Sdc1, Syndecan-1, Mus musculus

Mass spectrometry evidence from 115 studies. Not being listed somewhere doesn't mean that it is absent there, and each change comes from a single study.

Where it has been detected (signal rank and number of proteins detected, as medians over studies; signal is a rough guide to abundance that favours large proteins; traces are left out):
- pancreatic cancer organoids [no. 680 of 5100 (1 study)]
- LM3 cells [no. 1300 of 5800 (1 study)]
- hepatocytes [no. 1400 of 6600 (3 studies, 790 to 4700)]
- pancreatic cancer cells [no. 1600 of 7100 (1 study)]
- hematopoietic progenitor cells [no. 1500 of 6600 (1 study)]
- podocytes [no. 1800 of 7400 (1 study)]
- distal colon [no. 1600 of 6000 (1 study)]
- colon epithelial cells [no. 1800 of 6800 (3 studies, 1300 to 3700)]
- proximal colon [no. 1700 of 5900 (1 study)]
- intestinal epithelial cells [no. 2000 of 7300 (1 study)]
- Hepa 1-6 cells [no. 1600 of 4500 (1 study)]
- paw skin [no. 2000 of 6900 (2 studies, 1200 to 2700)]
- full-grown oocytes [no. 1100 of 2200 (1 study)]
- KP-1 cells [no. 1500 of 3600 (1 study)]
- calvarial osteoblasts [no. 1800 of 4800 (1 study)]
- ileum [no. 2200 of 6100 (1 study)]
- posterior presomitic mesoderm [no. 2400 of 7400 (1 study)]
- intestine [no. 2500 of 7800 (2 studies, 2200 to 2700)]
- anterior presomitic mesoderm [no. 2500 of 7500 (1 study)]
- MII oocytes [no. 2100 of 5200 (2 studies, 2000 to 2200)]
- ovary [no. 2600 of 7900 (1 study)]
- tenocytes [no. 2500 of 6200 (1 study)]
- pericytes [no. 2300 of 5000 (1 study)]
- stomach [no. 2900 of 7700 (3 studies, 2300 to 4500)]
- saliva [no. 1900 of 2700 (1 study)]
- somites [no. 3100 of 7500 (1 study)]
- E0771 cells [no. 2800 of 6000 (1 study)]
- neural stem cells [no. 2900 of 6200 (2 studies, 1700 to 4100)]
- liver [no. 2800 of 5800 (34 studies, middle half 2100 to 3400)]
- primary hepatocytes [no. 2600 of 4900 (2 studies, 1700 to 3500)]
- colon epithelium (Mus musculus with Citrobacter rodentium) [no. 3000 of 6300 (1 study)]
- NIH-3T3 cells [no. 3100 of 6800 (2 studies, 2900 to 3400)]
- lung [no. 3600 of 8800 (4 studies, 2300 to 5900)]
- muscle stem cells [no. 3300 of 6900 (1 study)]
- KPK cells [no. 2500 of 3700 (1 study)]
- small cell lung cancer cells [no. 3100 of 5700 (1 study)]
- embryonic fibroblasts [no. 3800 of 6900 (11 studies, middle half 3400 to 4500)]
- ML-1 cells [no. 3800 of 7000 (1 study)]
- mini-oocytes [no. 3700 of 6000 (1 study)]
- iKras PDAC cells [no. 3500 of 5100 (1 study)]
- lung fibroblasts [no. 4200 of 7100 (1 study)]
- large intestine [no. 4500 of 7300 (1 study)]
- colon [no. 5000 of 8800 (3 studies, 1900 to 5400)]
- pancreas [no. 4600 of 7400 (2 studies, 4400 to 4800)]
- fibroblasts [no. 4800 of 7900 (1 study)]
- cortical neurons [no. 5000 of 8600 (1 study)]
- embryo head [no. 4700 of 7400 (1 study)]
- hepatoma cells [no. 5500 of 8600 (1 study)]
- B16-F10 cells [no. 5100 of 7400 (1 study)]

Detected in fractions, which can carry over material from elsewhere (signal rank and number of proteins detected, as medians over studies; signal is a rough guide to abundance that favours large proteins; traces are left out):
- 8661 pancreatic cancer cells, culture medium [no. 140 of 2600 (1 study)]
- embryonic stem cells, cell surface [no. 190 of 1000 (1 study)]
- pancreatic cancer cells, cell surface [no. 170 of 590 (1 study)]
- B16-F1R2 cells, extracellular vesicles [no. 280 of 1500 (1 study)]
- TKE2 cells, extracellular vesicles [no. 300 of 1200 (1 study)]
- B16-F10 cells, extracellular vesicles [no. 350 of 1500 (1 study)]
- E0771 LM2 cells, plasma membrane [no. 660 of 3300 (1 study)]
- SCLC cells, extracellular vesicles [no. 640 of 2300 (1 study)]
- 9091 pancreatic cancer cells, culture medium [no. 780 of 2700 (1 study)]
- liver, nuclear extract [no. 1700 of 6500 (1 study)]

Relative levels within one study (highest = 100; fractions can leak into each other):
- MII oocytes 100, late 2-cell embryo 42, 8-cell embryo 27, late 1-cell embryo 27, down to blastocyst 14
- liver 100, stomach 82, lung 46, large intestine 46, down to small intestine 36
- paw skin 100
- fractions of neural stem cells: nucleus 100, whole 70, cytosol 49
- fractions of 4T1 cells: small extracellular vesicles 100, blebbisomes 56, motile vesicles 28, 2800 g pellet 13, down to large extracellular vesicles 12

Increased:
- CYLD-deficient vs wild-type, day 3 of reprogramming [mouse embryonic fibroblasts and early iPSC colonies during reprogramming with Yamanaka factors]: 1.9× (n=3)
- CYLD-deficient vs wild-type, day 4 of reprogramming [mouse embryonic fibroblasts and early iPSC colonies during reprogramming with Yamanaka factors]: 1.8× (n=3)
- 120 h vs 0 h [mouse embryonic stem cell-derived gastruloids]: quantified only in 120 h (n=3)
- Lrrc58 siRNA B vs scramble siRNA [primary hepatocytes isolated from mouse liver, cultured]: 1.4× (n=5)
- LPS (24 h) vs untreated, in wild type cells [immortalized adult-derived mouse microglial (IMG) cells]: 1.7× (n=3)
- SEKI melanoma xenograft cachexia vs tumour-free controls, females [liver of BALB/c nude mice]: 1.4× (n=2)
- SEKI melanoma xenograft cachexia vs tumour-free controls, males [liver of BALB/c nude mice]: 1.9× (n=2)
- cold (5 °C) vs thermoneutral (30 °C), 3 weeks [liver of male C57BL/6J mice]: 1.5× (n=8)
- long-acting glucagon analogue vs vehicle, chow diet [liver of mice]: 2.9× (n=4)
- 450 mOsm/l medium vs 350 mOsm/l control, both at 37 °C [quiescent primary lung fibroblasts from mice, grown to confluence in culture]: 1.5× (n=2)
- low arginine vs normal arginine medium, both with DMSO [mouse MBEC4 brain microvascular endothelial cells]: 1.6× (n=3)
- 8F mini-oocytes (day 21) vs in vivo fully grown oocytes [oocyte-like cells (mini-oocytes) induced in culture from mouse embryonic stem cells vs fully grown oocytes collected from ovaries of mice]: 1.7× (n=3)
- cerulein-induced acute pancreatitis vs sham [pancreas of mice]: 3.8× (n=6)
- 14-week-old vs 4-week-old females [paw skin (dermis and epidermis) of C57BL/6J mice]: 2× (n=4)
- Pkp2 conditional knockout vs control [right ventricle of mice]: 1.8× (n=5)
- corneal abrasion (18 h) vs basal, in Pax6+/+ mice [tears of adult female mice]: quantified only in Female WT abraded (n=5)

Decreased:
- trametinib plus nintedanib (3 days) vs untreated [secreted proteins in concentrated culture supernatant of mouse 9091 pancreatic cancer cells]: 1.8× (n=3)
- TLR9 ligand added vs none, in wild-type B cells stimulated with anti-IgM and anti-CD40 [splenic CD23+ B cells from mice, purified and stimulated in vitro]: 4.3× (n=4)
- TLR9 ligand added vs none, in Rock1 knockout B cells stimulated with anti-IgM and anti-CD40 [splenic CD23+ B cells from mice, purified and stimulated in vitro]: 5.2× (n=4)
- blastocyst vs full-grown oocyte [blastocysts from C57BL/6J female x PWK/PhJ male mice, cultured in vitro from 8-cell embryos vs full-grown oocytes of C57BL/6J female mice]: quantified only in Full-grown oocyte (n=2)
- 4 weeks vs 1 week of age [brain of C57BL/6J mice]: quantified only in 1 week (n=9)
- wild-type C. rodentium-attached cells (6 dpi) vs uninfected [EpCAM+ colonic epithelial cells sorted from distal colon of C57BL/6 mice]: 2.3× (n=3)
- CRM12 C. rodentium-attached cells (6 dpi) vs uninfected [EpCAM+ colonic epithelial cells sorted from distal colon of C57BL/6 mice]: 1.6× (n=3)
- C. rodentium-attached vs non-attached cells, wild-type infection at 6 dpi [EpCAM+ colonic epithelial cells sorted from distal colon of C57BL/6 mice]: 1.5× (n=3)
- oxaliplatin (50 uM, 48 h) vs vehicle [cultured dorsal root ganglion explants of adult wild-type mice]: 3× (n=4)
- oxaliplatin (25 uM, 48 h) vs vehicle [cultured dorsal root ganglion explants of adult wild-type mice]: 1.6× (n=4)
- cycloheximide (9 h) vs untreated (9 h) [cultured early preimplantation embryos of mice]: 3.2× (n=2)
- Ctu1 knockout vs control, both with 50 nM rapamycin [mouse EPP2 pancreatic cancer cells with doxycycline-induced Cas9]: 1.6× (n=5)
- medium from Atg7 knockout adipocytes vs medium from wild type adipocytes, both on high-fat diet [medium conditioned for 24 h by gonadal white adipose tissue adipocytes from high-fat-diet-fed mice]: 13× (n=4)
- Slc33a1 knockout with empty vector vs Slc33a1 cDNA add-back [Slc33a1 knockout KPK mouse lung cancer cells]: 1.3× (n=3)
- late 1-cell embryo vs MII oocyte [mouse oocytes and preimplantation embryos]: 3.5× (n=3)
- advanced NASH (fibrotic) vs normal [liver of mice]: 1.6× (n=8)

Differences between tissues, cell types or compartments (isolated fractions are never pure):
- MoVes vs small EVs [extracellular vesicles from mouse 4T1 breast cancer cells]: 3.2× lower (n=3)
- MoVes vs large EVs [extracellular vesicles from mouse 4T1 breast cancer cells]: 1.9× higher (n=3)
- kidney vs liver, ZT4 [Mus musculus nuclear extract]: 13× lower (n=3)
- kidney vs liver, ZT7 [Mus musculus nuclear extract]: 6.7× lower (n=3)
- kidney vs liver, ZT10 [Mus musculus nuclear extract]: quantified only in Liver ZT10 (n=3)
- lung vs liver, ZT7 [Mus musculus nuclear extract]: 2× lower (n=3)
- lung vs liver, ZT10 [Mus musculus nuclear extract]: 2.2× lower (n=3)
- nucleus vs cytosol [mouse neural stem cells]: 2× higher (n=4)

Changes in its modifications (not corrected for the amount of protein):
- T165 O-GalNAc glycosylation (P18828): Galnt3 knockout vs wild type [submandibular gland of six-month-old female mice]: 2.1× higher (n=2)
- T165 O-GalNAc glycosylation (P18828): Galnt3 knockout vs wild type [submandibular gland of six-month-old male mice]: 10× higher (n=2)
- T86 O-GalNAc glycosylation (P18828): Galnt3 knockout vs wild type [submandibular gland of six-month-old female mice]: 4.7× higher (n=2)
- T86 O-GalNAc glycosylation (P18828): Galnt3 knockout vs wild type [submandibular gland of six-month-old male mice]: 13× higher (n=2)
- T89 O-GalNAc glycosylation (P18828): Galnt3 knockout vs wild type [submandibular gland of six-month-old female mice]: 5.4× lower (n=2)
- T89 O-GalNAc glycosylation (P18828): Galnt3 knockout vs wild type [submandibular gland of six-month-old male mice]: 3.7× lower (n=2)
- Y300 phosphotyrosine (P18828): Fgfr2 lacking exon 18 vs full-length Fgfr2 [mouse NMuMG mammary epithelial cells stably expressing the indicated construct]: 9× lower (n=3)